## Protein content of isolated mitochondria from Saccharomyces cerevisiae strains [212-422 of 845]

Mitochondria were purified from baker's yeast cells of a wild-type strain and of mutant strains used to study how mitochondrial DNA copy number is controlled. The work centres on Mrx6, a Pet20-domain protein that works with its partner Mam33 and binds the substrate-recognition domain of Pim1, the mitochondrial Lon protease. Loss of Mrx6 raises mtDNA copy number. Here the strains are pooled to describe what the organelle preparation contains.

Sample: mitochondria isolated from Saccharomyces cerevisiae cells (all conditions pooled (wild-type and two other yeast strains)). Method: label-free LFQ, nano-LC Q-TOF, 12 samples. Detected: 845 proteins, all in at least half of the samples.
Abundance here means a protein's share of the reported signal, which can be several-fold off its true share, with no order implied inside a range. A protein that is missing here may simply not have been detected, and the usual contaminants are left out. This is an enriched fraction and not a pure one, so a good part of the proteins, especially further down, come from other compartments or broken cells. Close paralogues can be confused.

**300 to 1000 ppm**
• ADY2 (Accumulation of dyads protein 2); usual location: cell membrane and vacuole
• AFG1 (Protein AFG1)
• ATP12 (Protein ATP12, mitochondrial); usual location: mitochondrion
• ATP17 (ATP synthase subunit f, mitochondrial); usual location: mitochondrion
• ATP18 (ATP synthase subunit J, mitochondrial); usual location: mitochondrion
• ATP19 (ATP synthase subunit K, mitochondrial); usual location: mitochondrion
• BNA4 (Kynurenine 3-monooxygenase); usual location: mitochondrion
• CHA1 (Catabolic L-serine/threonine dehydratase); usual location: mitochondrion
• COX15 (Heme A synthase COX15); usual location: mitochondrion
• CPR1 (Peptidyl-prolyl cis-trans isomerase); usual location: cytoplasm and nucleus
• CYC3 (Holocytochrome-c synthase); usual location: mitochondrion
• DPM1 (Dolichol-phosphate mannosyltransferase); usual location: endoplasmic reticulum
• EHT1 (Medium-chain fatty acid ethyl ester synthase/esterase 2)
• FAA2 (Long-chain-fatty-acid--CoA ligase 2); usual location: cytoplasm and peroxisome
• FMP10 (Uncharacterized mitochondrial membrane protein FMP10); usual location: mitochondrion
• FMP41 (Oxaloacetate tautomerase FMP41, mitochondrial); usual location: mitochondrion
• GTT1 (Glutathione S-transferase 1); usual location: endoplasmic reticulum
• IDP3 (Isocitrate dehydrogenase [NADP])
• MAS1 (Mitochondrial-processing peptidase subunit beta); usual location: mitochondrion
• MBA1 (Inner membrane mitoribosome receptor MBA1, mitochondrial); usual location: mitochondrion
• MGM1 (Dynamin-like GTPase MGM1, mitochondrial); usual location: mitochondrion
• MGM101 (Mitochondrial genome maintenance protein MGM101); usual location: mitochondrion
• MIA40 (Mitochondrial intermembrane space import and assembly protein 40); usual location: mitochondrion
• MIX14 (Mitochondrial intermembrane space cysteine motif-containing protein MIX14); usual location: mitochondrion
• MIX17 (Mitochondrial intermembrane space cysteine motif-containing protein MIX17); usual location: mitochondrion
• MRP20 (Large ribosomal subunit protein uL23m); usual location: mitochondrion
• MRP51 (Small ribosomal subunit protein bS1m); usual location: mitochondrion
• MRP7 (Large ribosomal subunit protein bL27m); usual location: mitochondrion
• MRPL10 (Large ribosomal subunit protein uL15m); usual location: mitochondrion
• MRPL11 (Large ribosomal subunit protein uL10m); usual location: mitochondrion
• MRPL15 (Large ribosomal subunit protein mL57); usual location: mitochondrion
• MRPL19 (Large ribosomal subunit protein uL11m); usual location: mitochondrion
• MRPL24 (Large ribosomal subunit protein bL28m); usual location: mitochondrion
• MRPL36 (Large ribosomal subunit protein bL31m); usual location: mitochondrion
• MRPL6 (Large ribosomal subunit protein uL6m); usual location: mitochondrion
• MRPL7 (Large ribosomal subunit protein uL5m); usual location: mitochondrion
• MRPS17 (Small ribosomal subunit protein uS17m); usual location: mitochondrion
• MRPS18 (Small ribosomal subunit protein uS11m); usual location: mitochondrion
• MRPS28 (Small ribosomal subunit protein uS15m); usual location: mitochondrion
• MRPS5 (Small ribosomal subunit protein uS5m); usual location: mitochondrion
• MRPS8 (Small ribosomal subunit protein uS8m); usual location: mitochondrion
• MRPS9 (Small ribosomal subunit protein uS9m); usual location: mitochondrion
• MSY1 (Tyrosine--tRNA ligase, mitochondrial); usual location: mitochondrion
• MTO1 (Mitochondrial translation optimization protein 1); usual location: mitochondrion
• NAM2 (Leucine--tRNA ligase, mitochondrial); usual location: mitochondrion
• NCA2 (Nuclear control of ATPase protein 2); usual location: mitochondrion
• NCE102 (Non-classical export protein 2); usual location: cell membrane
• NUC1 (Mitochondrial nuclease); usual location: mitochondrion
• PAM16 (Mitochondrial import inner membrane translocase subunit TIM16); usual location: mitochondrion
• PET123 (Small ribosomal subunit protein mS26); usual location: mitochondrion
• POS5 (NADH kinase POS5, mitochondrial); usual location: mitochondrion
• POT1 (3-ketoacyl-CoA thiolase, peroxisomal); usual location: peroxisome and mitochondrion
• PTC7 (Protein phosphatase 2C homolog 7, mitochondrial); usual location: mitochondrion
• RHO1 (GTP-binding protein RHO1); usual location: cell membrane and endosome membrane
• RMD9 (RNA-binding protein RMD9, mitochondrial); usual location: mitochondrion
• RRF1 (Ribosome-recycling factor, mitochondrial); usual location: mitochondrion
• RSM10 (Small ribosomal subunit protein uS10m); usual location: mitochondrion
• RSM24 (Small ribosomal subunit protein mS35); usual location: mitochondrion
• RSM28 (Small ribosomal subunit protein mS46); usual location: mitochondrion
• RSM7 (Small ribosomal subunit protein uS7m); usual location: mitochondrion
• SAM50 (Sorting assembly machinery 50 kDa subunit); usual location: mitochondrion
• SPG1 (Stationary phase gene 1 protein); usual location: mitochondrion
• SWS2 (Small ribosomal subunit protein uS13m); usual location: mitochondrion
• TCD2 (tRNA threonylcarbamoyladenosine dehydratase 2); usual location: mitochondrion
• TDH3 (Glyceraldehyde-3-phosphate dehydrogenase 3); usual location: cytoplasm and mitochondrion
• TIM13 (Mitochondrial import inner membrane translocase subunit TIM13); usual location: mitochondrion
• TIM17 (Mitochondrial import inner membrane translocase subunit TIM17); usual location: mitochondrion
• TIM54 (Mitochondrial import inner membrane translocase subunit TIM54); usual location: mitochondrion
• TOM7 (Mitochondrial import receptor subunit TOM7); usual location: mitochondrion
• VAR1 (Small ribosomal subunit protein uS3m); usual location: mitochondrion
• YDR061W (Uncharacterized ABC transporter ATP-binding protein YDR061W); usual location: mitochondrion
• YGR021W (Probable transcriptional regulatory protein HAH1); usual location: mitochondrion

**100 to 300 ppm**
• AAT1 (Aspartate aminotransferase, mitochondrial); usual location: mitochondrion
• AFG3 (Mitochondrial inner membrane m-AAA protease component YTA10); usual location: mitochondrion
• AIM10 (Probable proline--tRNA ligase, mitochondrial); usual location: mitochondrion
• AIM18 (Altered inheritance of mitochondria protein 18, mitochondrial); usual location: mitochondrion
• AIM36 (Altered inheritance of mitochondria protein 36, mitochondrial); usual location: mitochondrion
• ARH1 (Probable NADPH:adrenodoxin oxidoreductase, mitochondrial); usual location: mitochondrion
• ATP10 (Mitochondrial ATPase complex subunit ATP10); usual location: mitochondrion
• ATP11 (Protein ATP11, mitochondrial); usual location: mitochondrion
• BCS1 (Mitochondrial chaperone BCS1); usual location: mitochondrion
• BNA3 (Probable kynurenine--oxoglutarate transaminase BNA3); usual location: cytoplasm and mitochondrion
• CAT5 (5-demethoxyubiquinone hydroxylase, mitochondrial); usual location: mitochondrion
• CBP2 (Cytochrome B pre-mRNA-processing protein 2); usual location: mitochondrion
• CBP4 (Assembly factor CBP4); usual location: mitochondrion
• CBP6 (Cytochrome B pre-mRNA-processing protein 6); usual location: mitochondrion
• CCM1 (Mitochondrial 15S rRNA processing factor CCM1); usual location: mitochondrion
• CMC1 (COX assembly mitochondrial protein); usual location: mitochondrion
• CMC2 (COX assembly mitochondrial protein 2); usual location: mitochondrion
• COA1 (Cytochrome c oxidase assembly factor 1); usual location: mitochondrion
• COA6 (Cytochrome c oxidase assembly factor 6); usual location: cytoplasm and nucleus
• COQ4 (Ubiquinone biosynthesis protein COQ4, mitochondrial); usual location: mitochondrion
• COQ6 (Ubiquinone biosynthesis monooxygenase COQ6, mitochondrial); usual location: mitochondrion
• COQ8 (Atypical kinase COQ8, mitochondrial); usual location: mitochondrion
• COQ9 (Ubiquinone biosynthesis protein COQ9, mitochondrial); usual location: mitochondrion
• COX11 (Cytochrome c oxidase assembly protein COX11, mitochondrial); usual location: mitochondrion
• COX17 (Cytochrome c oxidase copper chaperone); usual location: mitochondrion
• COX20 (Cytochrome c oxidase assembly protein COX20, mitochondrial); usual location: mitochondrion
• COX8 (Cytochrome c oxidase subunit 8, mitochondrial); usual location: mitochondrion
• CPR5 (Peptidyl-prolyl cis-trans isomerase D); usual location: endoplasmic reticulum
• DIA4 (Serine--tRNA ligase, mitochondrial); usual location: mitochondrion
• DIC1 (Mitochondrial dicarboxylate transporter); usual location: mitochondrion
• ECM19 (Protein ECM19); usual location: mitochondrion
• ECM31 (3-methyl-2-oxobutanoate hydroxymethyltransferase)
• ENO1 (Enolase 1); usual location: cytoplasm
• ERG11 (Lanosterol 14-alpha demethylase CYP51); usual location: endoplasmic reticulum
• ERG26 (Sterol-4-alpha-carboxylate 3-dehydrogenase ERG26, decarboxylating); usual location: endoplasmic reticulum
• ERG9 (Squalene synthase ERG9); usual location: endoplasmic reticulum and microsome
• ERV1 (Mitochondrial FAD-linked sulfhydryl oxidase ERV1); usual location: mitochondrion
• FIS1 (Mitochondrial fission 1 protein); usual location: mitochondrion
• FMC1 (ATP synthase assembly factor FMC1, mitochondrial); usual location: mitochondrion
• FMP25 (Protein FMP25, mitochondrial); usual location: mitochondrion
• FMP40 (Protein adenylyltransferase SelO, mitochondrial); usual location: mitochondrion
• FMP46 (Putative redox protein FMP46, mitochondrial); usual location: mitochondrion
• FPR1 (FK506-binding protein 1); usual location: cytoplasm and mitochondrion
• FUN14 (Protein FUN14); usual location: membrane
• GLR1 (Glutathione reductase); usual location: cytoplasm and nucleus
• GPD1 (Glycerol-3-phosphate dehydrogenase [NAD(+)] 1); usual location: cytoplasm and peroxisome
• GPM1 (Phosphoglycerate mutase 1); usual location: cytoplasm and mitochondrion
• GPT2 (Glycerol-3-phosphate O-acyltransferase 2); usual location: lipid droplet and endoplasmic reticulum
• GSF2 (Glucose-signaling factor 2); usual location: endoplasmic reticulum
• HEM14 (Protoporphyrinogen oxidase); usual location: mitochondrion
• IFA38 (Very-long-chain 3-oxoacyl-CoA reductase); usual location: endoplasmic reticulum
• IMG1 (Large ribosomal subunit protein bL19m); usual location: mitochondrion
• IMG2 (Large ribosomal subunit protein mL49); usual location: mitochondrion
• IMO32 (Probable alcohol acetyltransferase); usual location: mitochondrion
• INA17 (Inner membrane assembly complex subunit 17); usual location: mitochondrion
• ISD11 (Protein ISD11); usual location: mitochondrion
• ISU1 (Iron sulfur cluster assembly protein 1, mitochondrial); usual location: mitochondrion
• LAP3 (Cysteine proteinase 1, mitochondrial); usual location: cytoplasm and mitochondrion
• LIP5 (Lipoyl synthase, mitochondrial); usual location: mitochondrion
• MCX1 (ATP-dependent clpX-like chaperone, mitochondrial); usual location: mitochondrion
• MCY1 (Putative mitochondrial cysteine synthase); usual location: mitochondrion
• MDL2 (ATP-dependent permease MDL2, mitochondrial); usual location: mitochondrion
• MDM35 (Mitochondrial distribution and morphology protein 35); usual location: cytoplasm and nucleus
• MEF2 (Ribosome-releasing factor 2, mitochondrial); usual location: mitochondrion
• MGR1 (Mitochondrial inner membrane i-AAA protease supercomplex subunit MGR1); usual location: mitochondrion
• MGR2 (Protein MGR2); usual location: membrane
• MHR1 (Large ribosomal subunit protein mL67); usual location: nucleus and mitochondrion
• MLS1 (Malate synthase 1); usual location: peroxisome
• MPC3 (Mitochondrial pyruvate carrier 3); usual location: mitochondrion
• MRF1 (Peptide chain release factor 1, mitochondrial); usual location: mitochondrion
• MRH1 (Protein MRH1); usual location: cell membrane and mitochondrion
• MRP21 (Small ribosomal subunit protein bS21m); usual location: mitochondrion
• MRP49 (Large ribosomal subunit protein mL61); usual location: mitochondrion
• MRPL16 (Large ribosomal subunit protein uL16m); usual location: mitochondrion
• MRPL20 (Large ribosomal subunit protein mL58); usual location: mitochondrion
• MRPL22 (Large ribosomal subunit protein uL22m); usual location: mitochondrion
• MRPL25 (Large ribosomal subunit protein mL59); usual location: mitochondrion
• MRPL27 (Large ribosomal subunit protein mL41); usual location: mitochondrion
• MRPL28 (Large ribosomal subunit protein mL40); usual location: mitochondrion
• MRPL4 (Large ribosomal subunit protein uL29m); usual location: mitochondrion
• MRPL49 (Large ribosomal subunit protein bL21m); usual location: mitochondrion
• MRPL50 (Large ribosomal subunit protein bL9m); usual location: mitochondrion
• MRPL9 (Large ribosomal subunit protein uL3m); usual location: mitochondrion
• MRPS16 (Small ribosomal subunit protein bS16m); usual location: mitochondrion
• MSD1 (Aspartate--tRNA ligase, mitochondrial); usual location: mitochondrion
• MSF1 (Phenylalanine--tRNA ligase, mitochondrial); usual location: mitochondrion
• MSP1 (Outer mitochondrial transmembrane helix translocase); usual location: mitochondrion and peroxisome
• MSR1 (Arginine--tRNA ligase, mitochondrial); usual location: mitochondrion
• MST1 (Threonine--tRNA ligase, mitochondrial); usual location: mitochondrion
• MTF1 (Mitochondrial transcription factor 1); usual location: mitochondrion
• OMS1 (Methyltransferase OMS1, mitochondrial); usual location: mitochondrion
• PAM17 (Presequence translocated-associated motor subunit PAM17, mitochondrial); usual location: mitochondrion
• PAM18 (Mitochondrial import inner membrane translocase subunit TIM14); usual location: mitochondrion
• PDR12 (ATP-dependent permease PDR12); usual location: cell membrane
• PET191 (Mitochondrial protein PET191); usual location: mitochondrion
• PET54 (Protein PET54); usual location: mitochondrion
• PEX11 (Peroxisomal membrane protein PMP27); usual location: peroxisome
• PIC2 (Mitochondrial phosphate carrier protein 2); usual location: mitochondrion
• PSD1 (Phosphatidylserine decarboxylase proenzyme 1, mitochondrial); usual location: mitochondrion and lipid droplet
• PST2 (Protoplast secreted protein 2); usual location: secreted
• PTC5 ([Pyruvate dehydrogenase [acetyl-transferring]]-phosphatase 1, mitochondrial); usual location: mitochondrion
• RCF1 (Respiratory supercomplex factor 1, mitochondrial); usual location: mitochondrion
• RIM2 (Mitochondrial pyrimidine nucleotide transporter RIM2); usual location: mitochondrion
• RML2 (Large ribosomal subunit protein uL2m); usual location: mitochondrion
• RSM27 (Small ribosomal subunit protein mS33); usual location: mitochondrion
• RTN1 (Reticulon-like protein 1); usual location: endoplasmic reticulum
• SAC1 (Phosphatidylinositol-3-phosphatase SAC1); usual location: endoplasmic reticulum and Golgi
• SCO1 (Protein SCO1, mitochondrial); usual location: mitochondrion
• SDH3 (Succinate dehydrogenase [ubiquinone] cytochrome b subunit, mitochondrial); usual location: mitochondrion
• SDH5 (Succinate dehydrogenase assembly factor 2, mitochondrial); usual location: mitochondrion
• SDH7 (Succinate dehydrogenase assembly factor 3, mitochondrial); usual location: mitochondrion
• SEC4 (Ras-related protein SEC4); usual location: cytoplasmic vesicle and secretory vesicle membrane
• SEC63 (Protein translocation protein SEC63); usual location: endoplasmic reticulum and nucleus
• SFH5 (Phosphatidylinositol transfer protein SFH5); usual location: cytoplasm and endoplasmic reticulum
• SLS1 (Sigma-like sequence protein 1, mitochondrial); usual location: mitochondrion
• SPF1 (Endoplasmic reticulum transmembrane helix translocase); usual location: endoplasmic reticulum
• SPS19 (Peroxisomal 2,4-dienoyl-CoA reductase SPS19 [(3E)-enoyl-CoA-producing]); usual location: peroxisome
• SSH1 (Sec sixty-one protein homolog); usual location: endoplasmic reticulum
• TCM62 (Mitochondrial chaperone TCM62); usual location: mitochondrion
• TEF1 (Elongation factor 1-alpha); usual location: cytoplasm and cytoskeleton
• TES1 (Peroxisomal acyl-coenzyme A thioester hydrolase 1); usual location: peroxisome
• TIM21 (Mitochondrial import inner membrane translocase subunit TIM21); usual location: mitochondrion
• TOM71 (Protein TOM71); usual location: mitochondrion
• TRX3 (Thioredoxin-3, mitochondrial); usual location: mitochondrion
• VAS1 (Valine--tRNA ligase, mitochondrial); usual location: cytoplasm and mitochondrion
• YFH1 (Frataxin homolog, mitochondrial); usual location: mitochondrion
• YFR045W (Uncharacterized mitochondrial carrier YFR045W); usual location: mitochondrion
• YGL041W-A (Uncharacterized protein YGL041W-A, mitochondrial); usual location: mitochondrion
• YJU3 (Monoglyceride lipase); usual location: lipid droplet and cytoplasm
• YKL187C (Uncharacterized protein YKL187C); usual location: mitochondrion
• YKR070W (Mitochondrial hydrolase YKR070W); usual location: mitochondrion
• YLH47 (LETM1 domain-containing protein YLH47, mitochondrial); usual location: mitochondrion
• YMC1 (Mitochondrial glycine transporter YMC1); usual location: mitochondrion
• YOR020W-A (Uncharacterized protein YOR020W-A); usual location: mitochondrion
• YOR131C (Uncharacterized hydrolase YOR131C); usual location: cytoplasm and nucleus
• YPR011C (Uncharacterized mitochondrial carrier YPR011C); usual location: mitochondrion
• YPT32 (GTP-binding protein YPT32/YPT11); usual location: Golgi
• ZEO1 (Protein ZEO1); usual location: cell membrane
• ZTA1 (Probable quinone oxidoreductase)